**Drosophila melanogaster Dmel\CG32638 (FI19011p1)**

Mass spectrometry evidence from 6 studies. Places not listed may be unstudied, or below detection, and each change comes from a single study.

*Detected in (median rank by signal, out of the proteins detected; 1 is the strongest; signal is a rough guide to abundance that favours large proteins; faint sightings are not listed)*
• head [rank 1600 of 5300 (3 studies, 410 to 1700)]
• S2R+ cells [rank 2600 of 4200 (1 study)]
• prepupa [rank 4300 of 6900 (1 study)]

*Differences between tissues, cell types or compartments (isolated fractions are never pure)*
• Drosophila melanogaster | jump muscle vs flight muscle | 2.4x higher (n=2)